Title: Putative sodium/proton antiporter (BT_1101) in Bacteroides thetaiotaomicron

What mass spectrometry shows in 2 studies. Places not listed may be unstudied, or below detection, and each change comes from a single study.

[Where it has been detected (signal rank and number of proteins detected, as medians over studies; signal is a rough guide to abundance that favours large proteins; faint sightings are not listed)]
cultured cells (Bacteroides thetaiotaomicron with Agathobacter rectalis) — no. 1200 of 2000 (1 study)
cultured cells — no. 1300 of 2100 (2 studies, 1300 to 1400)

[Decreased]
BT1221 (G6PDH) deletion vs wild type [whole cells of Bacteroides thetaiotaomicron VPI-5482]: 1.9-fold (n=6)